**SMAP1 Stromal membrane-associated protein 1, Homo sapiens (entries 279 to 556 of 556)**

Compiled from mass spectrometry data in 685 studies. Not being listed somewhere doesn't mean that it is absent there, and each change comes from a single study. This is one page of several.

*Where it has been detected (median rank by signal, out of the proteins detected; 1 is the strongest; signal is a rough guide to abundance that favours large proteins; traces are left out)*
- THP-1 macrophages; no. 3000 of 5500 (6 studies, 2600 to 4700)
- AC16 cells; no. 3200 of 6500 (2 studies, 2300 to 4100)
- 293T cells (Homo sapiens with Severe acute respiratory syndrome coronavirus 2); no. 3500 of 7600 (1 study)
- HT-1080 cells; no. 3300 of 6600 (4 studies, 2400 to 4900)
- PL-21 cells; no. 3000 of 5700 (1 study)
- EOL-1 cells; no. 3100 of 5900 (1 study)
- HFF-1 cells; no. 3400 of 7200 (2 studies, 3300 to 3500)
- SW480 cells; no. 3600 of 8200 (4 studies, 3300 to 5300)
- HT-29 cells; no. 3900 of 9100 (3 studies, 2400 to 4300)
- brain microvascular endothelial cells; no. 3000 of 5300 (3 studies, 2800 to 3200)
- intestinal epithelial cell monolayers; no. 3000 of 5500 (1 study)
- monocyte-derived mature dendritic cells; no. 2500 of 3900 (1 study)
- dental pulp stem cells; no. 2700 of 4400 (1 study)
- SET-2 cells; no. 3100 of 5900 (1 study)
- cerebellum; no. 2500 of 3700 (2 studies, 2400 to 2600)
- embryonic stem cells; no. 3700 of 8100 (4 studies, 3300 to 4000)
- WM239A cells; no. 3400 of 7200 (1 study)
- NCI-H1975 cells; no. 3600 of 7900 (1 study)
- pheochromocytoma cells; no. 2500 of 3600 (1 study)
- HMy2.C1R cells; no. 3600 of 7700 (1 study)
- iPSC-derived astrocytes (Homo sapiens with JC polyomavirus); no. 3600 of 7600 (1 study)
- heart left ventricle; no. 3400 of 6800 (2 studies, 3000 to 3800)
- SH-SY5Y cells; no. 3600 of 7500 (11 studies, middle half 2400 to 4000)
- dermal microvascular endothelial cells; no. 3400 of 6700 (2 studies, 2300 to 4400)
- U1 cells (Homo sapiens with Human immunodeficiency virus 1); no. 3300 of 6400 (1 study)
- MCF7 and T47D cells; no. 3600 of 7400 (1 study)
- HCCLM3 cells; no. 3200 of 5800 (1 study)
- UM-UC-3 cells; no. 3000 of 5200 (1 study)
- A375R cells; no. 3100 of 5600 (1 study)
- right atrium; no. 3000 of 5200 (2 studies, 2300 to 3700)
- monocyte-derived mature dendritic cells (Homo sapiens with Human alphaherpesvirus 1); no. 2600 of 3900 (1 study)
- cultured adipocytes; no. 3200 of 6000 (1 study)
- LS1034 cells; no. 3700 of 7900 (1 study)
- cervical squamous cell carcinoma cells; no. 3300 of 6300 (1 study)
- SW620 cells; no. 3400 of 6800 (3 studies, 1800 to 3700)
- ES-2 cells; no. 2900 of 4800 (1 study)
- KG-1a cells; no. 3200 of 6000 (1 study)
- HaCaT cells; no. 3800 of 8400 (3 studies, 2800 to 4500)
- HEL92.1.7 cells; no. 3200 of 5800 (1 study)
- Hep3B2.1-7 cells; no. 3400 of 6600 (1 study)
- LNCaP AI cells; no. 3400 of 6700 (1 study)
- medulloblastoma; no. 3700 of 7700 (2 studies, 3600 to 3800)
- primary hepatocytes; no. 3100 of 5400 (2 studies, 2800 to 3400)
- PEO1 cells; no. 3300 of 6300 (1 study)
- valve interstitial cells; no. 3700 of 7600 (1 study)
- iPSC-derived endothelial cells; no. 3500 of 6700 (1 study)
- soleus muscle; no. 2900 of 4700 (2 studies, 1800 to 4000)
- cardiac fibroblasts; no. 2700 of 3900 (1 study)
- EGI-1 cells; no. 3200 of 5800 (1 study)
- RC-K8 cells; no. 3800 of 7800 (1 study)
- VCaP cells; no. 3400 of 6300 (2 studies, 2600 to 4100)
- GAMG cells; no. 3600 of 7000 (2 studies, 2900 to 4200)
- SUM159PT cells; no. 3300 of 6000 (4 studies, 1700 to 4100)
- urinary bladder; no. 2900 of 4600 (1 study)
- subcutaneous adipose tissue; no. 3000 of 4800 (2 studies, 2700 to 3200)
- MUTZ-3 cells; no. 2800 of 4200 (1 study)
- mesangial cells; no. 3600 of 6800 (1 study)
- cancer-associated fibroblasts; no. 3400 of 6400 (1 study)
- ovarian clear cell carcinoma cells; no. 3400 of 6100 (1 study)
- BT-549 cells; no. 3600 of 7000 (3 studies, 3200 to 4500)
- left ventricle; no. 3400 of 6200 (3 studies, 2600 to 3900)
- SK-MEL-147 cells; no. 3900 of 8000 (1 study)
- Panc 10.05 cells; no. 3200 of 5500 (1 study)
- AMO-1 cells; no. 3100 of 5300 (1 study)
- skin fibroblasts; no. 2900 of 4500 (3 studies, 1900 to 3100)
- 1BR3-hTERT cells; no. 3700 of 7400 (1 study)
- jejunal enteroids; no. 3600 of 6700 (1 study)
- 22Rv1 cells; no. 3500 of 6300 (4 studies, 2300 to 4200)
- trophoblast stem cells; no. 3200 of 5200 (2 studies, 2800 to 3600)
- A375 cells; no. 3600 of 6500 (8 studies, middle half 2900 to 4100)
- U-87 MG cells; no. 3900 of 7900 (2 studies, 3800 to 4100)
- exocrine pancreas parenchyma; no. 3400 of 5900 (1 study)
- SW1463 cells; no. 4100 of 8600 (1 study)
- RKO cells; no. 3800 of 7100 (4 studies, 1600 to 4200)
- vertebra bone marrow; no. 3300 of 5400 (1 study)
- pelvis bone marrow; no. 3300 of 5500 (1 study)
- A549 cells (Homo sapiens with Simian adenovirus Y25 with Severe acute respiratory syndrome coronavirus 2); no. 3600 of 6400 (1 study)
- gastric cancer cell lines; no. 3900 of 7500 (1 study)
- iPSC-derived retinal pigment epithelium; no. 3900 of 7600 (1 study)
- LX-2 cells; no. 3800 of 7300 (2 studies, 2800 to 4900)
- fibroblasts (Homo sapiens with human cytomegalovirus); no. 3700 of 6600 (1 study)
- GP2d cells; no. 3700 of 6700 (1 study)
- GSC456 glioblastoma stem cells; no. 3800 of 7000 (1 study)
- astrocytes; no. 3400 of 5600 (1 study)
- OV231 cells; no. 3800 of 7200 (1 study)
- Kasumi-1 cells; no. 3200 of 5000 (2 studies, 2900 to 3500)
- sperm; no. 3200 of 5000 (3 studies, 2500 to 4500)
- LM2 cells; no. 3900 of 7400 (1 study)
- skull; no. 3200 of 5100 (1 study)
- A549 cells (Homo sapiens with Influenza A virus); no. 4300 of 8800 (2 studies, 3000 to 5500)
- fibroblasts (Homo sapiens with Murine respirovirus); no. 3900 of 7300 (1 study)
- pancreatic neuroendocrine neoplasm; no. 3800 of 7000 (1 study)
- U251 cells; no. 3700 of 6600 (2 studies, 3600 to 3900)
- carotid atherosclerotic plaque; no. 3100 of 4400 (1 study)
- head and neck squamous cell carcinoma tumor; no. 4400 of 9200 (1 study)
- memory T cells; no. 3400 of 5500 (1 study)
- vertebra; no. 3500 of 5700 (1 study)
- interventricular septum; no. 3400 of 5400 (1 study)
- astrocytes (Homo sapiens with Severe acute respiratory syndrome coronavirus 2); no. 3500 of 5600 (1 study)
- ML-2 cells; no. 3600 of 5800 (1 study)
- NCI-H929 cells; no. 4300 of 8500 (1 study)
- HLE-B3 cells; no. 3200 of 4600 (1 study)
- cholangiocytes; no. 4100 of 7500 (1 study)
- astrocytes (Homo sapiens with Human immunodeficiency virus 1 with Severe acute respiratory syndrome coronavirus 2); no. 3500 of 5600 (1 study)
- OECM-1 cells; no. 3900 of 6700 (1 study)
- A549 cells (Homo sapiens with Influenza B virus); no. 3500 of 5300 (1 study)
- BJ-5ta cells; no. 3800 of 6400 (1 study)
- testis; no. 3600 of 5700 (1 study)
- jejunal mucosa; no. 3800 of 6400 (1 study)
- Jurkat cells; no. 4200 of 7500 (5 studies, 1200 to 5400)
- pericytes (Homo sapiens with Severe acute respiratory syndrome coronavirus 2); no. 3900 of 6500 (1 study)
- JJN-3 cells; no. 4400 of 8400 (1 study)
- Huh7 cells (Homo sapiens with Severe acute respiratory syndrome coronavirus 2); no. 4200 of 7600 (1 study)
- iPSC-derived cardiac cells; no. 4000 of 6800 (1 study)
- pericytes (Homo sapiens with Human immunodeficiency virus 1 with Severe acute respiratory syndrome coronavirus 2); no. 3900 of 6500 (1 study)
- pancreatic cancer cells; no. 4000 of 7000 (2 studies, 3400 to 4700)
- synovial fibroblasts; no. 3700 of 6000 (1 study)
- naive T cells; no. 3500 of 5400 (1 study)
- MEL202 R625G-DEG cells; no. 4300 of 7900 (1 study)
- Ewing sarcoma cells; no. 4100 of 7300 (1 study)
- PNT1A cells; no. 3500 of 5300 (1 study)
- cultured cancer cells; no. 4400 of 8300 (1 study)
- cancer cell lines; no. 4000 of 6900 (2 studies, 3500 to 4600)
- MCF10A cells; no. 4200 of 7400 (3 studies, 4000 to 5100)
- HPNE cells; no. 3400 of 4900 (1 study)
- SD-1 cells; no. 3700 of 5700 (1 study)
- skin tumor; no. 3900 of 6500 (1 study)
- enteroids; no. 3900 of 6300 (1 study)
- synovial membrane; no. 4100 of 7000 (1 study)
- pericytes; no. 4000 of 6500 (1 study)
- ovarian tumor; no. 4200 of 7300 (3 studies, 4200 to 4400)
- SNU-423 cells; no. 4000 of 6600 (1 study)
- BE(2)-C cells; no. 4300 of 7400 (1 study)
- OE33 cells; no. 3700 of 5500 (1 study)
- HPAC cells; no. 3900 of 6100 (1 study)
- PSN1 cells; no. 4700 of 8900 (1 study)
- cultured breast cell line; no. 4200 of 6900 (1 study)
- liver; no. 3900 of 6100 (3 studies, 3400 to 4000)
- iPSC-derived myoblasts; no. 3800 of 5700 (1 study)
- SU.86.86 cells; no. 4500 of 7900 (1 study)
- bone marrow mesenchymal stromal cells; no. 3900 of 5800 (1 study)
- OCI-AML5 cells; no. 3900 of 5900 (1 study)
- DKFZ-BT40 cells; no. 3900 of 5600 (1 study)
- Merkel cell carcinoma xenograft tumor (Homo sapiens with Mus musculus); no. 5300 of 11000 (1 study)
- liver spheroids; no. 4000 of 5900 (1 study)
- induced hepatocytes; no. 3900 of 5900 (1 study)
- bone marrow plasma cells; no. 4000 of 5900 (1 study)
- lung tumor; no. 4300 of 6800 (2 studies, 4200 to 4300)
- leukemic stem/progenitor cells; no. 4600 of 7800 (1 study)
- kidney tubulointerstitium; no. 4300 of 6800 (1 study)
- NALM-6 cells; no. 4700 of 8100 (1 study)
- TEX cells; no. 4300 of 6800 (1 study)
- ME-1 cells; no. 4000 of 5800 (1 study)
- OCI-AML3 cells; no. 4100 of 6000 (1 study)
- SIG-M5 cells; no. 4000 of 5800 (1 study)
- hepatic stellate cells; no. 4200 of 6400 (1 study)
- NB4 cells; no. 4100 of 6000 (1 study)
- KYSE-270 cells; no. 4900 of 8300 (1 study)
- colorectal cancer organoids; no. 4300 of 6300 (2 studies)
- MD55A3 cells; no. 4700 of 7700 (1 study)
- Huh7 cells (Homo sapiens with SARS coronavirus); no. 4300 of 6500 (1 study)
- SK-MEL-28 cells; no. 5700 of 11000 (1 study)
- mobilized peripheral blood CD34+ cells; no. 5000 of 8300 (1 study)
- Huh7 cells (Homo sapiens with MERS coronavirus); no. 4500 of 6900 (1 study)
- K029A cells; no. 4500 of 6600 (1 study)
- SW1990 cells; no. 4600 of 7000 (1 study)
- renal proximal tubular epithelial cells (Homo sapiens with BK polyomavirus); no. 4800 of 7500 (1 study)
- breast; no. 4800 of 7300 (1 study)
- EBC-1 cells; no. 4800 of 7100 (1 study)
- THP-1 macrophages (Homo sapiens with Vaccinia virus); no. 4900 of 7200 (1 study)
- renal proximal tubular epithelial cells; no. 5000 of 7500 (1 study)
- OCI-Ly1 cells; no. 5100 of 7900 (1 study)
- D283 Med cells; no. 6300 of 9600 (1 study)
- HCT116 cells; no. 6600 of 9900 (2 studies, 5900 to 7300)

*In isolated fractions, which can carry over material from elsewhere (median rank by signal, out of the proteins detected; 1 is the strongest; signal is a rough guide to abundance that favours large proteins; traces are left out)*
- T128 cells, cell surface; no. 490 of 2800 (1 study)
- IMR-90 cells, soluble fraction; no. 1000 of 7100 (1 study)
- HEK293F cells, cytoplasm; no. 1100 of 5700 (1 study)
- LS1034 cells, culture medium; no. 1200 of 5700 (1 study)

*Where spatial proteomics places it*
- cytosol (UniProt gives cell membrane); NCI-H1568 cells, NCI-H1975 cells, NCI-H2009 cells, SGBS adipocytes, SGBS preadipocytes
- nucleus (UniProt gives cell membrane); Flp-In 293 cells, U2OS cells

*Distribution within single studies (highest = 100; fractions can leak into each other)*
- thyroid cancer cells 100, haematopoietic and lymphoid cancer cell lines 71, kidney cancer cell lines 46, pleura cancer cell lines 43, down to endometrium cancer cell lines 20
- HCC38 cells 100, HCC1419 cells 99, T47D cells 86, HCC1143 cells 82, down to MDA-MB-157 cells 55
- HT-29 cells 100, induced pluripotent stem cells 84, RKO cells 54
- SKM-1 cells 100, MM6 cells 92, UT-7 cells 91, KG-1 cells 87, down to RS4;11 cells 19
- COG-LL-319h cells 100, Kasumi-9 cells 77, P30-OHKUBO cells 72, LC4-1 cells 65, down to COG-LL-355h cells 19
- TT cells 100, COR-L24 cells 61, SU.86.86 cells 22, KYSE-270 cells 18
- HEK293T cells 100, SK-N-AS cells 83, CAL-33 cells 80, Jurkat cells 46
- PLC/PRF/5 cells 100, Huh7 cells 70, HLE cells 66, HLF cells 65, down to PH5CH hepatocytes 32
- A431 cells 100, MCF7 cells 80, NCI-H2030 cells 75, BLM cells 74, down to SK-MEL-147 cells 35
- MIA PaCa-2 cells 100, AsPC-1 cells 73, PANC-1 cells 59, Panc 10.05 cells 56, down to SW1990 cells 24
- PLC/PRF/5 cells 100, Huh7 cells 71, HLE cells 66, HLF cells 65, down to PH5CH-LTm cells 30
- SK-OV-3 cells 100, CaOV3 cells 90, JHOC-5 cells 80, KURAMOCHI cells 66, down to ES-2 cells 49

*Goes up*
- CR-1-31-B (10 nM, 36 h) vs DMSO [BRAF-inhibitor-resistant human A375R melanoma cells selected with PLX4032]: 1.6× (n=4)
- PR8 wild-type influenza A virus infection vs mock [human A549 cells]: 1.5× (n=6)
- triple-negative breast tumor vs matched adjacent non-tumor tissue [surgically resected breast tissue from patients with triple-negative breast cancer]: 1.6× (n=9)
- DZNep vs vehicle, SARS-CoV infected [primary normal human bronchial epithelial cells (NHBE) grown in culture]: 1.8× (n=6)
- SARS-CoV-2 infection vs mock, both vehicle-treated [primary normal human bronchial epithelial cells (NHBE) grown in culture]: 1.6× (n=6)
- 3D culture vs 2D culture [human C3A hepatocellular carcinoma cells]: 2.2× (n=3)
- SARS-CoV-2 infection (24 h) vs mock [human Calu-3 cells]: 1.6× (n=3)
- day 70 vs day 0 of differentiation [human cerebral organoids derived from stem cells]: 1.5× (n=4)
- day 120 vs day 0 of differentiation [human cerebral organoids derived from stem cells]: 1.5× (n=4)
- cortical organoids (IDMA medium) vs undifferentiated iPSCs [10-week cortical organoids differentiated from human induced pluripotent stem cells vs human induced pluripotent stem cells (UCLiOO017-A-1 line)]: 2.2× (n=3)
- dengue virus 2 infection vs mock, in empty-vector control cells [human Huh7.5 hepatoma cells transduced with lentivirus]: 1.9× (n=5)
- induced hepatocytes vs iPSCs, both control [induced hepatocytes differentiated from human iPSCs in culture vs human induced pluripotent stem cells]: 1.7× (n=5)
- Ngn2-induced neurons (18 days) vs hiPSCs [human hiPSC-derived Ngn2-induced neurons vs human hiPSCs]: 2.1× (n=2)
- 9 days of differentiation vs undifferentiated iPSCs [human iPSC-derived NGN2-induced glial-free excitatory neurons (igNeurons) differentiated from iPSCs]: 1.5× (n=3)
- day 40 neurons vs undifferentiated iPSCs [human iPSC-derived NGN2-induced glial-free excitatory neurons (igNeurons) differentiated from iPSCs]: 2.8× (n=3)
- day 7 of neuronal induction vs undifferentiated iPSCs [human iPSC-derived cells carrying doxycycline-inducible NGN2, cultured feeder-free]: 1.6× (n=3)
- day 10 of neuronal differentiation vs undifferentiated iPSCs [human KOLF2.1J iPSCs differentiated into neurons in culture]: 1.6× (n=5)
- day 14 of neuronal differentiation vs undifferentiated iPSCs [human KOLF2.1J iPSCs differentiated into neurons in culture]: 1.9× (n=5)
- day 21 of neuronal differentiation vs undifferentiated iPSCs [human KOLF2.1J iPSCs differentiated into neurons in culture]: 2× (n=5)
- day 28 of neuronal differentiation vs undifferentiated iPSCs [human KOLF2.1J iPSCs differentiated into neurons in culture]: 2.4× (n=5)
- hepatocellular carcinoma tumor vs adjacent non-tumor tissue [liver tissue from patients with hepatocellular carcinoma]: 1.8× (n=124)
- MALAT1 knockdown vs negative control [human LM3 hepatocellular carcinoma cells]: 1.6× (n=3)
- 10 nM R1881 vs ethanol vehicle [human LNCaP cells grown in charcoal-stripped serum medium]: 2.7× (n=3)
- day 15 of differentiation vs day 0, wild type [human LUHMES cells differentiated towards neurons in culture]: 2.2× (n=3)
- differentiated vs undifferentiated, wild type [human SH-SY5Y neuroblastoma cells]: 1.5× (n=3)
- MZ1-resistant vs parental [human SUM159 breast cancer cells]: 1.9× (n=4)
- TNF plus cycloheximide (24 h) vs before treatment [culture supernatant of human THP-1 cells]: 3× (n=4)
- 1 nM R1881 for 28 h vs DMSO [human VCaP prostate cancer cells after 2 days in hormone-deprived medium]: 1.8× (n=3)

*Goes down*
- 3D culture vs 2D adherent culture, control shGFP cells [human A673 Ewing sarcoma cells]: 1.3× (n=3)
- 24 h after induction vs uninduced, both DMSO vehicle [chromatin fraction of human BLaER1 cells]: 1.6× (n=3)
- c9+FTLD-TDP vs healthy control [brain tissue from human donors]: 2.1× (n=10)
- Torin plus ATR inhibitor vs Torin alone [cultured human cells (FamB set)]: 1.3× (n=4)
- Alzheimer's disease (Braak 4-6) vs non-demented controls (Braak 0-3) [frontal cortex tissue homogenates from human donors]: 1.9× (n=30)
- cerebral amyloid angiopathy vs non-demented controls (Braak 0-3) [frontal cortex tissue homogenates from human donors]: 2.4× (n=5)
- 5 µM FRB56 vs untreated [patient-derived GNS166 glioma stem cells cultured as adherent neural stem cell cultures]: 1.6× (n=4)
- cPDS vs untreated [human HEK293T cells]: 2× (n=5)
- day 11 vs day 7 of culture [human hematopoietic stem cells cultured ex vivo]: quantified only in Day 7 (n=4)
- day 7 vs day 0 of differentiation [human imBMEP-A immortalized bone marrow erythroid progenitor cells]: 2× (n=8)
- passage 0 vs day 17 of differentiation [human induced pluripotent stem cells differentiated into keratinocytes in culture]: 1.5× (n=5)
- day 7 of differentiation vs day 0 iPSCs [human Ff-I01 iPSCs differentiated into hepatocyte-like cells in 2D culture]: 2× (n=3)
- day 9 of differentiation vs day 0 iPSCs [human Ff-I01 iPSCs differentiated into hepatocyte-like cells in 2D culture]: 1.6× (n=3)
- day 11 of differentiation vs day 0 iPSCs [human Ff-I01 iPSCs differentiated into hepatocyte-like cells in 2D culture]: 2× (n=3)
- day 13 of differentiation vs day 0 iPSCs [human Ff-I01 iPSCs differentiated into hepatocyte-like cells in 2D culture]: 2.2× (n=3)
- day 17 of differentiation vs day 0 iPSCs [human Ff-I01 iPSCs differentiated into hepatocyte-like cells in 2D culture]: 2.3× (n=2)
- differentiation day 2 (48 h) vs proliferating myoblasts (day -1) [immortalized human KM155C25 skeletal muscle satellite cells]: 1.3× (n=3)
- differentiation day 4 (96 h) vs proliferating myoblasts (day -1) [immortalized human KM155C25 skeletal muscle satellite cells]: 1.3× (n=3)
- LNCaP prostate cancer cells vs benign RWPE-1 cells, both in MEM [human LNCaP prostate cancer cells vs human RWPE-1 benign prostate epithelial cells]: 2.6× (n=3)
- A-83-01 vs no inhibitor, both with TGFb [human LX2 hepatic stellate cells]: 1.5× (n=3)
- IFN-γ (48 h) vs no IFN-γ, both with PTP4A1 siRNA [human NCI-H1944 lung adenocarcinoma cells]: 1.3× (n=3)
- radioresistant OE33R vs parental radiosensitive OE33P [human OE33 oesophageal adenocarcinoma cells]: 1.8× (n=4)
- 5 uM brequinar (24 h) vs DMSO [human PaTu-8902 pancreatic cancer cells]: 1.4× (n=3)
- 500 nM brequinar (7 days) vs DMSO [human PaTu-8902 pancreatic cancer cells]: 1.7× (n=3)
- 5 uM brequinar (7 days) vs DMSO [human PaTu-8902 pancreatic cancer cells]: 1.5× (n=3)
- palbociclib 6 days vs 2 days [human RPE1 cells arrested in G1 with palbociclib]: 1.5× (n=3)
- CTCF degradation by IAA (24 h) vs untreated [human SEM B-cell acute lymphoblastic leukemia cells carrying an auxin-inducible degron on CTCF]: 1.4× (n=3)
- CTCF degradation by IAA (48 h) vs untreated [human SEM B-cell acute lymphoblastic leukemia cells carrying an auxin-inducible degron on CTCF]: 1.4× (n=3)
- retinoic acid (7 days) vs vehicle [human SH-SY5Y neuroblastoma cells]: quantified only in vehicle 7 d (n=3)
- chronic vs acute stimulation at day 8 [in vitro stimulated primary human T cells]: 2.1× (n=3)
- IFN-γ (24 h) vs untreated control at 24 h [human U-2 OS osteosarcoma cells]: 3.7× (n=3)

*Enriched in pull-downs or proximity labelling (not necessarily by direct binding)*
- FLAG-AK2 pull-down vs empty vector pull-down, both SDA crosslinked in cells [anti-FLAG pull-downs from human 293 cells transfected with FLAG-AK2 vs anti-FLAG pull-downs from human 293 cells transfected with empty vector]: 2.7× (n=3)
- ATP5A pull-down vs mitochondrial-targeted control, empty vector, DMSO [streptavidin pull-downs of mitochondrial fractions from human cultured cells expressing TurboID (BF) fusions]: 2× (n=3)
- BirA*-FLAG-HDLBP induced (doxycycline) vs uninduced, both with biotin [streptavidin pull-downs of biotinylated proteins from human HEK293 Flp-In T-REx cells carrying BirA*-FLAG-HDLBP]: quantified only in HDLBP BioID (n=2)
- RAB5C-SAMM50 split-TurboID vs SAMM50 C-terminal half alone, steady state [streptavidin pull-downs of biotinylated proteins from human HEK293 cells expressing split-TurboID constructs]: quantified only in RAB5C-SAMM50 split (n=3)
- GlcNAz labeling vs no GlcNAz [GlcNAz click-chemistry pull-downs from human HEK293T cells]: 21× (n=3)
- TurboID::SQSTM1 pull-down vs TurboID alone [streptavidin pull-downs of biotinylated proteins from human HEK-293T cells transduced with lentiviral constructs]: 2.9× (n=4)
- split TurboID tau repeat domain proximity labeling vs mock transfection [streptavidin pull-downs of biotinylated proteins from human HEK293T cells]: quantified only in split TurboID TauRD (n=6)
- 673A-MA probe pull-down vs DMSO no-probe control [streptavidin pull-downs from human cells with doxycycline-induced NRAS Q61R expression after 14 days of senescence induction]: quantified only in 673A-MA probe (n=4)
- GFP-VPS4a pull-down vs GFP control pull-down [anti-GFP pull-downs from human U2OS cells]: 2.9× (n=3)
- TurboID-TAp53β pull-down vs TurboID alone [streptavidin pull-downs from human U2OS Flp-In T-REx cells expressing TurboID fusions, induced with tetracycline for 24 h]: quantified only in TAp53β (n=3)
- TurboID-Δ133p53α pull-down vs TurboID alone [streptavidin pull-downs from human U2OS Flp-In T-REx cells expressing TurboID fusions, induced with tetracycline for 24 h]: quantified only in Δ133p53α (n=3)
- FRS2-APEX2 pull-down vs FRS2-mNeonGreen no-APEX control, in serum-free medium [streptavidin pull-downs of biotin-phenol-labeled proteins from human UW228 medulloblastoma cells expressing FRS2 fusions]: 2.2× (n=3)

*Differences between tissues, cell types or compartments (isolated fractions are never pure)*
- nucleus vs cytosol, resting cells [Homo sapiens CD4+ T cells]: 4.1× lower (n=3)
- membrane/organelle fraction vs cytosol, resting cells [Homo sapiens CD4+ T cells]: 2.9× lower (n=3)
- isolated cerebral vessels vs bulk cortical tissue [cortical brain tissue of healthy adult humans]: 3.9× lower (n=4)
- nuclear fraction vs cytoplasmic fraction [Homo sapiens HEK293F cells]: 2.6× lower (n=4)
- microsomes vs cell lysate [human HEK293T cells expressing cleavable epitope-tagged REEP5]: 1.4× lower (n=3)
- HLE cells vs PH5CH hepatocytes [Homo sapiens]: 2.1× higher (n=3)
- neurites vs somata, wild-type ZNF804A [Homo sapiens iPSC-derived cortical neurons]: 2× higher (n=5)
- nucleus vs cytosol [human neural stem cells]: 1.7× lower (n=4)
- ductal organoids vs exocrine tissue [Homo sapiens]: 2.9× higher (n=2)
- RKO cells vs iPSCs [Homo sapiens]: 1.5× lower (n=3)

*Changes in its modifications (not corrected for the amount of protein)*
- K12 acetylation (Q8IYB5): HDAC3 knockout with catalytically inactive HDAC3 vs wild type [human HAP1 cells]: 6.1× lower (n=3)
- K192 acetylation (Q8IYB5): HDAC3 knockout with catalytically inactive HDAC3 vs wild type [human HAP1 cells]: 2.6× lower (n=3)
- S152 phosphorylation (Q8IYB5): 30 min anti-IgM stimulation vs unstimulated, both with DMSO solvent [human BL-2 Burkitt lymphoma cells]: 1.6× lower (n=2)
- S152 phosphorylation (Q8IYB5): ZNF217 knockout vs wild type [human RC-K8 lymphoma cell clones]: 2.1× higher (n=4)
- S5 phosphorylation (Q8IYB5): cisplatin for 24 h vs untreated, V5-CT45 cells [human OVCAR5 ovarian cancer cells]: quantified only in CT45 untreated (n=4)